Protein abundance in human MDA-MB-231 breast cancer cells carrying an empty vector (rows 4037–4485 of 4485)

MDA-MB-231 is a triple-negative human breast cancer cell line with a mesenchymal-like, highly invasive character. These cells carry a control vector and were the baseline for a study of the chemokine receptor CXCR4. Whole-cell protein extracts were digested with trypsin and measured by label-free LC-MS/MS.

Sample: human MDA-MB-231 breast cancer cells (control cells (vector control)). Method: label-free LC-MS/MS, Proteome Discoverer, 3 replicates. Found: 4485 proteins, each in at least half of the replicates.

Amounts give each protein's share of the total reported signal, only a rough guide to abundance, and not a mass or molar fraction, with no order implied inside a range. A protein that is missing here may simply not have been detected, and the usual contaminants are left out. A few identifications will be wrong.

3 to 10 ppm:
* ANO10 Anoctamin-10 [Q9NW15]
* ARL6IP6 ADP-ribosylation factor-like protein 6-interacting protein 6 [Q8N6S5]
* ATG7 Ubiquitin-like modifier-activating enzyme ATG7 [O95352]
* CANT1 Soluble calcium-activated nucleotidase 1 [Q8WVQ1]
* COG7 Conserved oligomeric Golgi complex subunit 7 [P83436]
* COL4A2 Collagen alpha-2(IV) chain [P08572]
* CXorf38 Uncharacterized protein CXorf38 [Q8TB03]
* DNTTIP1 Deoxynucleotidyltransferase terminal-interacting protein 1 [Q9H147]
* DPH1 2-(3-amino-3-carboxypropyl)histidine synthase subunit 1 [Q9BZG8]
* ELP4 Elongator complex protein 4 [Q96EB1]
* FRMPD3 FERM and PDZ domain-containing protein 3 [Q5JV73]
* GTF2E1 General transcription factor IIE subunit 1 [P29083]
* ISCA2 Iron-sulfur cluster assembly 2 homolog, mitochondrial [Q86U28]
* ITSN2 Intersectin-2 [Q9NZM3]
* KAT7 Histone acetyltransferase KAT7 [O95251]
* MED22 Mediator of RNA polymerase II transcription subunit 22 [Q15528]
* METTL15 12S rRNA N(4)-cytidine methyltransferase METTL15 [A6NJ78]
* MVK Mevalonate kinase [Q03426]
* NFKBIE NF-kappa-B inhibitor epsilon [O00221]
* PIP5K1A Phosphatidylinositol 4-phosphate 5-kinase type-1 alpha [Q99755]
* PLAU Urokinase-type plasminogen activator [P00749]
* PROCR Endothelial protein C receptor [Q9UNN8]
* QSER1 Glutamine and serine-rich protein 1 [Q2KHR3]
* RIOK1 Serine/threonine-protein kinase RIO1 [Q9BRS2]
* SLC7A6 Y+L amino acid transporter 2 [Q92536]
* TMEM41A Transmembrane protein 41A [Q96HV5]
* TPRKB EKC/KEOPS complex subunit TPRKB [Q9Y3C4]
* YIPF4 Protein YIPF4 [Q9BSR8]

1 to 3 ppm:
* ACADS Short-chain specific acyl-CoA dehydrogenase, mitochondrial [P16219]
* ACADSB Short/branched chain specific acyl-CoA dehydrogenase, mitochondrial [P45954]
* ACTBL2 Beta-actin-like protein 2 [Q562R1]
* ACTG1 Actin, cytoplasmic 2 [P63261]
* AKAP1 A-kinase anchor protein 1, mitochondrial [Q92667]
* AKAP13 A-kinase anchor protein 13 [Q12802]
* AKR1C3 Aldo-keto reductase family 1 member C3 [P42330]
* AKT2 RAC-beta serine/threonine-protein kinase [P31751]
* ALG9 Alpha-1,2-mannosyltransferase ALG9 [Q9H6U8]
* ANAPC10 Anaphase-promoting complex subunit 10 [Q9UM13]
* ANAPC2 Anaphase-promoting complex subunit 2 [Q9UJX6]
* ANAPC4 Anaphase-promoting complex subunit 4 [Q9UJX5]
* ANKMY2 Ankyrin repeat and MYND domain-containing protein 2 [Q8IV38]
* ANKRD13A Ankyrin repeat domain-containing protein 13A [Q8IZ07]
* ANKRD28 Serine/threonine-protein phosphatase 6 regulatory ankyrin repeat subunit A [O15084]
* ANKZF1 tRNA endonuclease ANKZF1 [Q9H8Y5]
* AP3M2 AP-3 complex subunit mu-2 [P53677]
* ARIH1 E3 ubiquitin-protein ligase ARIH1 [Q9Y4X5]
* ARMC1 Armadillo repeat-containing protein 1 [Q9NVT9]
* ARMC9 LisH domain-containing protein ARMC9 [Q7Z3E5]
* ATG16L1 Autophagy-related protein 16-1 [Q676U5]
* ATP13A3 Polyamine-transporting ATPase 13A3 [Q9H7F0]
* BCAR3 Breast cancer anti-estrogen resistance protein 3 [O75815]
* BCKDHA 2-oxoisovalerate dehydrogenase subunit alpha, mitochondrial [P12694]
* BCR Breakpoint cluster region protein [P11274]
* BSDC1 BSD domain-containing protein 1 [Q9NW68]
* BUB1B Mitotic checkpoint serine/threonine-protein kinase BUB1 beta [O60566]
* C4B Complement C4-B [P0C0L5]
* C8orf82 UPF0598 protein C8orf82 [Q6P1X6]
* CASP2 Caspase-2 [P42575]
* CCDC51 Mitochondrial potassium channel [Q96ER9]
* CDC42EP2 Cdc42 effector protein 2 [O14613]
* CDC45 Cell division control protein 45 homolog [O75419]
* CDKAL1 Threonylcarbamoyladenosine tRNA methylthiotransferase [Q5VV42]
* CENPB Major centromere autoantigen B [P07199]
* CEP250 Centrosome-associated protein CEP250 [Q9BV73]
* CGGBP1 CGG triplet repeat-binding protein 1 [Q9UFW8]
* CHAF1B Chromatin assembly factor 1 subunit B [Q13112]
* CIAO2A Cytosolic iron-sulfur assembly component 2A [Q9H5X1]
* CIAO2B Cytosolic iron-sulfur assembly component 2B [Q9Y3D0]
* CMIP C-Maf-inducing protein [Q8IY22]
* CNOT6 CCR4-NOT transcription complex subunit 6 [Q9ULM6]
* CNOT8 CCR4-NOT transcription complex subunit 8 [Q9UFF9]
* COG5 Conserved oligomeric Golgi complex subunit 5 [Q9UP83]
* COL6A3 Collagen alpha-3(VI) chain [P12111]
* COMMD2 COMM domain-containing protein 2 [Q86X83]
* COX15 Heme A synthase COX15 [Q7KZN9]
* CPNE8 Copine-8 [Q86YQ8]
* CREBBP CREB-binding protein [Q92793]
* CROCC Rootletin [Q5TZA2]
* CTPS2 CTP synthase 2 [Q9NRF8]
* CTU1 Cytoplasmic tRNA 2-thiolation protein 1 [Q7Z7A3]
* CWF19L1 CWF19-like protein 1 [Q69YN2]
* CYHR1 Cysteine and histidine-rich protein 1 [Q6ZMK1]
* CYTH2 Cytohesin-2 [Q99418]
* DAGLB Diacylglycerol lipase-beta [Q8NCG7]
* DBN1 Drebrin [Q16643]
* DCP1A mRNA-decapping enzyme 1A [Q9NPI6]
* DDX31 ATP-dependent DNA helicase DDX31 [Q9H8H2]
* DEGS1 Sphingolipid delta(4)-desaturase DES1 [O15121]
* DENND4C DENN domain-containing protein 4C [Q5VZ89]
* DERL2 Derlin-2 [Q9GZP9]
* DHX37 Probable ATP-dependent RNA helicase DHX37 [Q8IY37]
* DHX38 Pre-mRNA-splicing factor ATP-dependent RNA helicase PRP16 [Q92620]
* DIP2A Disco-interacting protein 2 homolog A [Q14689]
* DLGAP4 Disks large-associated protein 4 [Q9Y2H0]
* DNM1 Dynamin-1 [Q05193]
* DOCK5 Dedicator of cytokinesis protein 5 [Q9H7D0]
* DOHH Deoxyhypusine hydroxylase [Q9BU89]
* DPF2 Zinc finger protein ubi-d4 [Q92785]
* DVL3 Segment polarity protein dishevelled homolog DVL-3 [Q92997]
* ECSIT Evolutionarily conserved signaling intermediate in Toll pathway, mitochondrial [Q9BQ95]
* EEF1A2 Elongation factor 1-alpha 2 [Q05639]
* EIF4E2 Eukaryotic translation initiation factor 4E type 2 [O60573]
* EMC3 ER membrane protein complex subunit 3 [Q9P0I2]
* ENDOG Endonuclease G, mitochondrial [Q14249]
* EPN2 Epsin-2 [O95208]
* EPS8 Epidermal growth factor receptor kinase substrate 8 [Q12929]
* EXT2 Exostosin-2 [Q93063]
* FADS1 Acyl-CoA (8-3)-desaturase [O60427]
* FAM133B Protein FAM133B [Q5BKY9]
* FAM177A1 Protein FAM177A1 [Q8N128]
* FAM32A Protein FAM32A [Q9Y421]
* FAM83G Protein FAM83G [A6ND36]
* FARS2 Phenylalanine--tRNA ligase, mitochondrial [O95363]
* FASTKD2 FAST kinase domain-containing protein 2, mitochondrial [Q9NYY8]
* FASTKD5 FAST kinase domain-containing protein 5, mitochondrial [Q7L8L6]
* FBP1 Fructose-1,6-bisphosphatase 1 [P09467]
* FOXJ3 Forkhead box protein J3 [Q9UPW0]
* FRMD6 FERM domain-containing protein 6 [Q96NE9]
* GABARAPL2 Gamma-aminobutyric acid receptor-associated protein-like 2 [P60520]
* GAK Cyclin-G-associated kinase [O14976]
* GAMT Guanidinoacetate N-methyltransferase [Q14353]
* GID8 Glucose-induced degradation protein 8 homolog [Q9NWU2]
* GINS3 DNA replication complex GINS protein PSF3 [Q9BRX5]
* GIT1 ARF GTPase-activating protein GIT1 [Q9Y2X7]
* GLT8D1 Glycosyltransferase 8 domain-containing protein 1 [Q68CQ7]
* GM2A Ganglioside GM2 activator [P17900]
* GNAI1 Guanine nucleotide-binding protein G(i) subunit alpha-1 [P63096]
* GNPDA2 Glucosamine-6-phosphate deaminase 2 [Q8TDQ7]
* GOLPH3L Golgi phosphoprotein 3-like [Q9H4A5]
* GTF2B Transcription initiation factor IIB [Q00403]
* GTSE1 G2 and S phase-expressed protein 1 [Q9NYZ3]
* H6PD GDH/6PGL endoplasmic bifunctional protein [O95479]
* HARS2 Histidine--tRNA ligase, mitochondrial [P49590]
* HAUS3 HAUS augmin-like complex subunit 3 [Q68CZ6]
* HAUS4 HAUS augmin-like complex subunit 4 [Q9H6D7]
* HAUS6 HAUS augmin-like complex subunit 6 [Q7Z4H7]
* HAUS8 HAUS augmin-like complex subunit 8 [Q9BT25]
* HDHD3 Haloacid dehalogenase-like hydrolase domain-containing protein 3 [Q9BSH5]
* HIGD1A HIG1 domain family member 1A, mitochondrial [Q9Y241]
* HPS3 BLOC-2 complex member HPS3 [Q969F9]
* HPS6 BLOC-2 complex member HPS6 [Q86YV9]
* HSPA13 Heat shock 70 kDa protein 13 [P48723]
* HTT Huntingtin [P42858]
* IFRD2 Interferon-related developmental regulator 2 [Q12894]
* IKBKE Inhibitor of nuclear factor kappa-B kinase subunit epsilon [Q14164]
* IL6ST Interleukin-6 receptor subunit beta [P40189]
* IMP3 U3 small nucleolar ribonucleoprotein protein IMP3 [Q9NV31]
* INPP4B Inositol polyphosphate 4-phosphatase type II [O15327]
* INTS11 Integrator complex subunit 11 [Q5TA45]
* INTS14 Integrator complex subunit 14 [Q96SY0]
* INTS2 Integrator complex subunit 2 [Q9H0H0]
* INTS6 Integrator complex subunit 6 [Q9UL03]
* INTS9 Integrator complex subunit 9 [Q9NV88]
* ISOC2 Isochorismatase domain-containing protein 2 [Q96AB3]
* JAK1 Tyrosine-protein kinase JAK1 [P23458]
* KANK2 KN motif and ankyrin repeat domain-containing protein 2 [Q63ZY3]
* KATNA1 Katanin p60 ATPase-containing subunit A1 [O75449]
* KIF13A Kinesin-like protein KIF13A [Q9H1H9]
* KIF18A Kinesin-like protein KIF18A [Q8NI77]
* KIF20A Kinesin-like protein KIF20A [O95235]
* KIFC3 Kinesin-like protein KIFC3 [Q9BVG8]
* KIN DNA/RNA-binding protein KIN17 [O60870]
* KLHL11 Kelch-like protein 11 [Q9NVR0]
* KNL1 Outer kinetochore KNL1 complex subunit KNL1 [Q8NG31]
* L2HGDH L-2-hydroxyglutarate dehydrogenase, mitochondrial [Q9H9P8]
* LAMA5 Laminin subunit alpha-5 [O15230]
* LRP10 Low-density lipoprotein receptor-related protein 10 [Q7Z4F1]
* LRRC20 Leucine-rich repeat-containing protein 20 [Q8TCA0]
* LRRC42 Leucine-rich repeat-containing protein 42 [Q9Y546]
* LSM5 U6 snRNA-associated Sm-like protein LSm5 [Q9Y4Y9]
* LYN Tyrosine-protein kinase Lyn [P07948]
* LYRM4 LYR motif-containing protein 4 [Q9HD34]
* MADD MAP kinase-activating death domain protein [Q8WXG6]
* MAGOH Protein mago nashi homolog [P61326]
* MAK16 Protein MAK16 homolog [Q9BXY0]
* MAP2K4 Dual specificity mitogen-activated protein kinase kinase 4 [P45985]
* MAP4K5 Mitogen-activated protein kinase kinase kinase kinase 5 [Q9Y4K4]
* MARCHF5 E3 ubiquitin-protein ligase MARCHF5 [Q9NX47]
* MARK1 Serine/threonine-protein kinase MARK1 [Q9P0L2]
* MBD2 Methyl-CpG-binding domain protein 2 [Q9UBB5]
* ME3 NADP-dependent malic enzyme, mitochondrial [Q16798]
* MED4 Mediator of RNA polymerase II transcription subunit 4 [Q9NPJ6]
* MGLL Monoglyceride lipase [Q99685]
* MICU2 Calcium uptake protein 2, mitochondrial [Q8IYU8]
* MINK1 Misshapen-like kinase 1 [Q8N4C8]
* MITD1 MIT domain-containing protein 1 [Q8WV92]
* MORC3 MORC family CW-type zinc finger protein 3 [Q14149]
* MPG DNA-3-methyladenine glycosylase [P29372]
* MROH1 Maestro heat-like repeat-containing protein family member 1 [Q8NDA8]
* MTA3 Metastasis-associated protein MTA3 [Q9BTC8]
* MTMR2 Phosphatidylinositol-3,5-bisphosphate 3-phosphatase MTMR2 [Q13614]
* MYL6B Myosin light chain 6B [P14649]
* MZT2B Mitotic-spindle organizing protein 2B [Q6NZ67]
* NADSYN1 Glutamine-dependent NAD(+) synthetase [Q6IA69]
* NBR1 Next to BRCA1 gene 1 protein [Q14596]
* NCAPH2 Condensin-2 complex subunit H2 [Q6IBW4]
* NCOR2 Nuclear receptor corepressor 2 [Q9Y618]
* NEK6 Serine/threonine-protein kinase Nek6 [Q9HC98]
* NEU1 Sialidase-1 [Q99519]
* NMES1 Normal mucosa of esophagus-specific gene 1 protein [Q9C002]
* NOL11 Nucleolar protein 11 [Q9H8H0]
* NQO1 NAD(P)H dehydrogenase [quinone] 1 [P15559]
* NT5C 5'(3')-deoxyribonucleotidase, cytosolic type [Q8TCD5]
* NUDT16L1 Tudor-interacting repair regulator protein [Q9BRJ7]
* PARN Poly(A)-specific ribonuclease PARN [O95453]
* PDCD2L Programmed cell death protein 2-like [Q9BRP1]
* PDE4DIP Myomegalin [Q5VU43]
* PHACTR1 Phosphatase and actin regulator 1 [Q9C0D0]
* PHF8 Histone lysine demethylase PHF8 [Q9UPP1]
* PIGU GPI-anchor transamidase component PIGU [Q9H490]
* POLR3F DNA-directed RNA polymerase III subunit RPC6 [Q9H1D9]
* PPIG Peptidyl-prolyl cis-trans isomerase G [Q13427]
* PRKACB cAMP-dependent protein kinase catalytic subunit beta [P22694]
* PRRC2B Protein PRRC2B [Q5JSZ5]
* PSMG3 Proteasome assembly chaperone 3 [Q9BT73]
* PTBP2 Polypyrimidine tract-binding protein 2 [Q9UKA9]
* PTDSS2 Phosphatidylserine synthase 2 [Q9BVG9]
* PTOV1 Prostate tumor-overexpressed gene 1 protein [Q86YD1]
* PTPN9 Tyrosine-protein phosphatase non-receptor type 9 [P43378]
* PTRHD1 Putative peptidyl-tRNA hydrolase PTRHD1 [Q6GMV3]
* PTX3 Pentraxin-related protein PTX3 [P26022]
* RAB4B Ras-related protein Rab-4B [P61018]
* RCOR3 REST corepressor 3 [Q9P2K3]
* REEP3 Receptor expression-enhancing protein 3 [Q6NUK4]
* RELB Transcription factor RelB [Q01201]
* RFK Riboflavin kinase [Q969G6]
* RIMOC1 RAB7A-interacting MON1-CCZ1 complex subunit 1 [A6NDU8]
* RIOK2 Serine/threonine-protein kinase RIO2 [Q9BVS4]
* RMI2 RecQ-mediated genome instability protein 2 [Q96E14]
* RMND5A E3 ubiquitin-protein transferase RMND5A [Q9H871]
* RPS27L Ribosomal protein eS27-like [Q71UM5]
* RPS6KB1 Ribosomal protein S6 kinase beta-1 [P23443]
* RRM2B Ribonucleoside-diphosphate reductase subunit M2 B [Q7LG56]
* RRP7A Ribosomal RNA-processing protein 7 homolog A [Q9Y3A4]
* RSBN1 Lysine-specific demethylase 9 [Q5VWQ0]
* RTKN Rhotekin [Q9BST9]
* RUFY3 Protein RUFY3 [Q7L099]
* RUNX1 Runt-related transcription factor 1 [Q01196]
* RWDD1 RWD domain-containing protein 1 [Q9H446]
* SCPEP1 Retinoid-inducible serine carboxypeptidase [Q9HB40]
* SCYL2 SCY1-like protein 2 [Q6P3W7]
* SEC14L1 SEC14-like protein 1 [Q92503]
* SEPTIN6 Septin-6 [Q14141]
* SH3BP4 SH3 domain-binding protein 4 [Q9P0V3]
* SHKBP1 SH3KBP1-binding protein 1 [Q8TBC3]
* SIPA1L3 Signal-induced proliferation-associated 1-like protein 3 [O60292]
* SLC35E1 Solute carrier family 35 member E1 [Q96K37]
* SLC39A10 Zinc transporter ZIP10 [Q9ULF5]
* SLFN5 Schlafen family member 5 [Q08AF3]
* SLMAP Sarcolemmal membrane-associated protein [Q14BN4]
* SMAD5 Mothers against decapentaplegic homolog 5 [Q99717]
* SMAP2 Stromal membrane-associated protein 2 [Q8WU79]
* SMARCAD1 SWI/SNF-related matrix-associated actin-dependent regulator of chromatin subfamily A containing DEAD/H box 1 [Q9H4L7]
* SMARCD3 SWI/SNF-related matrix-associated actin-dependent regulator of chromatin subfamily D member 3 [Q6STE5]
* SMC1B Structural maintenance of chromosomes protein 1B [Q8NDV3]
* SMG1 Serine/threonine-protein kinase SMG1 [Q96Q15]
* SMG6 Telomerase-binding protein EST1A [Q86US8]
* SORBS3 Vinexin [O60504]
* SP100 Nuclear autoantigen Sp-100 [P23497]
* SPC24 Kinetochore protein Spc24 [Q8NBT2]
* SPINDOC Spindlin interactor and repressor of chromatin-binding protein [Q9BUA3]
* SPRY4 Protein sprouty homolog 4 [Q9C004]
* STAT2 Signal transducer and activator of transcription 2 [P52630]
* STK26 Serine/threonine-protein kinase 26 [Q9P289]
* STRN3 Striatin-3 [Q13033]
* STX18 Syntaxin-18 [Q9P2W9]
* SURF1 Surfeit locus protein 1 [Q15526]
* TACC2 Transforming acidic coiled-coil-containing protein 2 [O95359]
* TAOK1 Serine/threonine-protein kinase TAO1 [Q7L7X3]
* TARS3 Threonine--tRNA ligase 2, cytoplasmic [A2RTX5]
* TATDN1 Deoxyribonuclease TATDN1 [Q6P1N9]
* TEFM Transcription elongation factor, mitochondrial [Q96QE5]
* TEX10 Testis-expressed protein 10 [Q9NXF1]
* TGFBI Transforming growth factor-beta-induced protein ig-h3 [Q15582]
* THOC5 THO complex subunit 5 [Q13769]
* TIMM17A Mitochondrial import inner membrane translocase subunit Tim17-A [Q99595]
* TKFC Triokinase/FMN cyclase [Q3LXA3]
* TMED8 Protein TMED8 [Q6PL24]
* TMEM201 Transmembrane protein 201 [Q5SNT2]
* TMPPE Transmembrane protein with metallophosphoesterase domain [Q6ZT21]
* TNFRSF10A Tumor necrosis factor receptor superfamily member 10A [O00220]
* TNRC6B Trinucleotide repeat-containing gene 6B protein [Q9UPQ9]
* TOR1A Torsin-1A [O14656]
* TRIM27 Zinc finger protein RFP [P14373]
* TRIM32 E3 ubiquitin-protein ligase TRIM32 [Q13049]
* TRMT11 tRNA (guanine(10)-N(2))-methyltransferase TRMT11 [Q7Z4G4]
* TRRAP Transformation/transcription domain-associated protein [Q9Y4A5]
* TSEN15 tRNA-splicing endonuclease subunit Sen15 [Q8WW01]
* TTI1 TELO2-interacting protein 1 homolog [O43156]
* TUBGCP4 Gamma-tubulin complex component 4 [Q9UGJ1]
* TUSC3 Dolichyl-diphosphooligosaccharide--protein glycosyltransferase subunit TUSC3 [Q13454]
* UBE4B Ubiquitin conjugation factor E4 B [O95155]
* UBXN6 UBX domain-containing protein 6 [Q9BZV1]
* UGT8 2-hydroxyacylsphingosine 1-beta-galactosyltransferase [Q16880]
* UIMC1 BRCA1-A complex subunit RAP80 [Q96RL1]
* URM1 Ubiquitin-related modifier 1 [Q9BTM9]
* USE1 Vesicle transport protein USE1 [Q9NZ43]
* USP48 Ubiquitin carboxyl-terminal hydrolase 48 [Q86UV5]
* UTP15 U3 small nucleolar RNA-associated protein 15 homolog [Q8TED0]
* UVRAG UV radiation resistance-associated gene protein [Q9P2Y5]
* UXS1 UDP-glucuronic acid decarboxylase 1 [Q8NBZ7]
* UXT Protein UXT [Q9UBK9]
* VAMP4 Vesicle-associated membrane protein 4 [O75379]
* VPS13A Intermembrane lipid transfer protein VPS13A [Q96RL7]
* VPS35L VPS35 endosomal protein-sorting factor-like [Q7Z3J2]
* WASHC3 WASH complex subunit 3 [Q9Y3C0]
* WDR45 WD repeat domain phosphoinositide-interacting protein 4 [Q9Y484]
* WDR48 WD repeat-containing protein 48 [Q8TAF3]
* WDR70 WD repeat-containing protein 70 [Q9NW82]
* WDR74 WD repeat-containing protein 74 [Q6RFH5]
* WRAP53 Telomerase Cajal body protein 1 [Q9BUR4]
* XIAP E3 ubiquitin-protein ligase XIAP [P98170]
* YEATS4 YEATS domain-containing protein 4 [O95619]
* YRDC Threonylcarbamoyl-AMP synthase [Q86U90]
* ZNHIT2 Zinc finger HIT domain-containing protein 2 [Q9UHR6]
* ZWILCH Protein zwilch homolog [Q9H900]

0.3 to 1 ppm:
* ABHD5 1-acylglycerol-3-phosphate O-acyltransferase ABHD5 [Q8WTS1]
* ACSF3 Malonate--CoA ligase ACSF3, mitochondrial [Q4G176]
* ALG8 Dolichyl pyrophosphate Glc1Man9GlcNAc2 alpha-1,3-glucosyltransferase [Q9BVK2]
* ALKBH5 RNA demethylase ALKBH5 [Q6P6C2]
* APBB2 Amyloid beta precursor protein binding family B member 2 [Q92870]
* BCS1L Mitochondrial chaperone BCS1 [Q9Y276]
* CAMK1 Calcium/calmodulin-dependent protein kinase type 1 [Q14012]
* CDC42EP3 Cdc42 effector protein 3 [Q9UKI2]
* CDC42EP4 Cdc42 effector protein 4 [Q9H3Q1]
* CENPC Centromere protein C [Q03188]
* CHTF18 Chromosome transmission fidelity protein 18 homolog [Q8WVB6]
* CLK3 Dual specificity protein kinase CLK3 [P49761]
* COL6A1 Collagen alpha-1(VI) chain [P12109]
* COMMD5 COMM domain-containing protein 5 [Q9GZQ3]
* COMMD8 COMM domain-containing protein 8 [Q9NX08]
* DESI1 Desumoylating isopeptidase 1 [Q6ICB0]
* DHX35 Probable ATP-dependent RNA helicase DHX35 [Q9H5Z1]
* DNAJC17 DnaJ homolog subfamily C member 17 [Q9NVM6]
* DOLPP1 Dolichyldiphosphatase 1 [Q86YN1]
* DSCC1 Sister chromatid cohesion protein DCC1 [Q9BVC3]
* EPHB4 Ephrin type-B receptor 4 [P54760]
* FAM120C Constitutive coactivator of PPAR-gamma-like protein 2 [Q9NX05]
* FER Tyrosine-protein kinase Fer [P16591]
* FERMT1 Fermitin family homolog 1 [Q9BQL6]
* FLAD1 FAD synthase [Q8NFF5]
* FNDC3B Fibronectin type III domain-containing protein 3B [Q53EP0]
* FTSJ1 tRNA (cytidine(32)/guanosine(34)-2'-O)-methyltransferase [Q9UET6]
* GRAMD1C Protein Aster-C [Q8IYS0]
* GSPT2 Eukaryotic peptide chain release factor GTP-binding subunit ERF3B [Q8IYD1]
* GSTM2 Glutathione S-transferase Mu 2 [P28161]
* HEATR6 HEAT repeat-containing protein 6 [Q6AI08]
* IMP4 U3 small nucleolar ribonucleoprotein protein IMP4 [Q96G21]
* INTS4 Integrator complex subunit 4 [Q96HW7]
* IRF3 Interferon regulatory factor 3 [Q14653]
* ITGB5 Integrin beta-5 [P18084]
* KIFAP3 Kinesin-associated protein 3 [Q92845]
* LPGAT1 Acyl-CoA:lysophosphatidylglycerol acyltransferase 1 [Q92604]
* LTN1 E3 ubiquitin-protein ligase listerin [O94822]
* MAEA E3 ubiquitin-protein transferase MAEA [Q7L5Y9]
* MED12 Mediator of RNA polymerase II transcription subunit 12 [Q93074]
* MELK Maternal embryonic leucine zipper kinase [Q14680]
* MINPP1 Multiple inositol polyphosphate phosphatase 1 [Q9UNW1]
* MND1 Meiotic nuclear division protein 1 homolog [Q9BWT6]
* MT-ND1 NADH-ubiquinone oxidoreductase chain 1 [P03886]
* MVB12A Multivesicular body subunit 12A [Q96EY5]
* NRBF2 Nuclear receptor-binding factor 2 [Q96F24]
* NSUN6 tRNA (cytosine(72)-C(5))-methyltransferase NSUN6 [Q8TEA1]
* PANK2 Pantothenate kinase 2, mitochondrial [Q9BZ23]
* PDCD2 Programmed cell death protein 2 [Q16342]
* PDK1 [Pyruvate dehydrogenase (acetyl-transferring)] kinase isozyme 1, mitochondrial [Q15118]
* PGAM4 Probable phosphoglycerate mutase 4 [Q8N0Y7]
* PKP4 Plakophilin-4 [Q99569]
* POLE DNA polymerase epsilon catalytic subunit A [Q07864]
* POLE2 DNA polymerase epsilon subunit 2 [P56282]
* PRORP Mitochondrial ribonuclease P catalytic subunit [O15091]
* PRTFDC1 Phosphoribosyltransferase domain-containing protein 1 [Q9NRG1]
* PTPMT1 Phosphatidylglycerophosphatase and protein-tyrosine phosphatase 1 [Q8WUK0]
* QSOX1 Sulfhydryl oxidase 1 [O00391]
* RAP2C Ras-related protein Rap-2c [Q9Y3L5]
* RBM15B Putative RNA-binding protein 15B [Q8NDT2]
* RCC1L RCC1-like G exchanging factor-like protein [Q96I51]
* RELCH RAB11-binding protein RELCH [Q9P260]
* RIN1 Ras and Rab interactor 1 [Q13671]
* RIN3 Ras and Rab interactor 3 [Q8TB24]
* RPS6KA2 Ribosomal protein S6 kinase alpha-2 [Q15349]
* RRAD GTP-binding protein RAD [P55042]
* SELENOF Selenoprotein F [O60613]
* SELENOI Ethanolaminephosphotransferase 1 [Q9C0D9]
* SRR Serine racemase [Q9GZT4]
* STX16 Syntaxin-16 [O14662]
* THNSL1 Threonine synthase-like 1 [Q8IYQ7]
* TLK1 Serine/threonine-protein kinase tousled-like 1 [Q9UKI8]
* TLK2 Serine/threonine-protein kinase tousled-like 2 [Q86UE8]
* TMUB2 Transmembrane and ubiquitin-like domain-containing protein 2 [Q71RG4]
* TOM1 Target of Myb1 membrane trafficking protein [O60784]
* TOP2B DNA topoisomerase 2-beta [Q02880]
* TRAPPC12 Trafficking protein particle complex subunit 12 [Q8WVT3]
* TRAPPC2B Trafficking protein particle complex subunit 2B [P0DI82]
* TUBAL3 Tubulin alpha chain-like 3 [A6NHL2]
* UBE2G1 Ubiquitin-conjugating enzyme E2 G1 [P62253]
* URI1 Unconventional prefoldin RPB5 interactor 1 [O94763]
* USP4 Ubiquitin carboxyl-terminal hydrolase 4 [Q13107]
* VPS13C Intermembrane lipid transfer protein VPS13C [Q709C8]
* VPS37C Vacuolar protein sorting-associated protein 37C [A5D8V6]
* VPS50 Syndetin [Q96JG6]
* WIPI2 WD repeat domain phosphoinositide-interacting protein 2 [Q9Y4P8]
* ZC3H7B Zinc finger CCCH domain-containing protein 7B [Q9UGR2]
* ZFYVE1 Zinc finger FYVE domain-containing protein 1 [Q9HBF4]

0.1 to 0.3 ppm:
* ALDH3A1 Aldehyde dehydrogenase, dimeric NADP-preferring [P30838]
* APPL2 DCC-interacting protein 13-beta [Q8NEU8]
* ASAP2 Arf-GAP with SH3 domain, ANK repeat and PH domain-containing protein 2 [O43150]
* ATL1 Atlastin-1 [Q8WXF7]
* BRAP BRCA1-associated protein [Q7Z569]
* CDK4 Cyclin-dependent kinase 4 [P11802]
* DHX40 Probable ATP-dependent RNA helicase DHX40 [Q8IX18]
* DOP1B Protein DOP1B [Q9Y3R5]
* FANCA Fanconi anemia group A protein [O15360]
* FDXR NADPH:adrenodoxin oxidoreductase, mitochondrial [P22570]
* FOXP4 Forkhead box protein P4 [Q8IVH2]
* GCFC2 Intron Large complex component GCFC2 [P16383]
* GSTM4 Glutathione S-transferase Mu 4 [Q03013]
* ITPR2 Inositol 1,4,5-trisphosphate-gated calcium channel ITPR2 [Q14571]
* KATNAL1 Katanin p60 ATPase-containing subunit A-like 1 [Q9BW62]
* KCNN4 Intermediate conductance calcium-activated potassium channel protein 4 [O15554]
* KDELR2 ER lumen protein-retaining receptor 2 [P33947]
* LPXN Leupaxin [O60711]
* LRRC8E Volume-regulated anion channel subunit LRRC8E [Q6NSJ5]
* MAPRE2 Microtubule-associated protein RP/EB family member 2 [Q15555]
* MED19 Mediator of RNA polymerase II transcription subunit 19 [A0JLT2]
* NUDT16 U8 snoRNA-decapping enzyme [Q96DE0]
* PDLIM2 PDZ and LIM domain protein 2 [Q96JY6]
* PI4KA Phosphatidylinositol 4-kinase alpha [P42356]
* PIK3R1 Phosphatidylinositol 3-kinase regulatory subunit alpha [P27986]
* POLR3A DNA-directed RNA polymerase III subunit RPC1 [O14802]
* PTPRA Receptor-type tyrosine-protein phosphatase alpha [P18433]
* RAP2A Ras-related protein Rap-2a [P10114]
* RARS2 Probable arginine--tRNA ligase, mitochondrial [Q5T160]
* SLC12A9 Solute carrier family 12 member 9 [Q9BXP2]
* STAT5A Signal transducer and activator of transcription 5A [P42229]
* SYNE3 Nesprin-3 [Q6ZMZ3]
* TPBG Trophoblast glycoprotein [Q13641]
* TSPYL1 Testis-specific Y-encoded-like protein 1 [Q9H0U9]
* TYSND1 Peroxisomal leader peptide-processing protease [Q2T9J0]
* USP36 Ubiquitin carboxyl-terminal hydrolase 36 [Q9P275]
* WASF1 Actin-binding protein WASF1 [Q92558]
* XXYLT1 Xyloside xylosyltransferase 1 [Q8NBI6]

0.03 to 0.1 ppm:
* AMPD3 AMP deaminase 3 [Q01432]
* ATAD2B ATPase family AAA domain-containing protein 2B [Q9ULI0]
* CDC42BPA Serine/threonine-protein kinase MRCK alpha [Q5VT25]
* DHX57 Putative ATP-dependent RNA helicase DHX57 [Q6P158]
* JUP Junction plakoglobin [P14923]
* NOP9 Nucleolar protein 9 [Q86U38]
* POLRMT DNA-directed RNA polymerase, mitochondrial [O00411]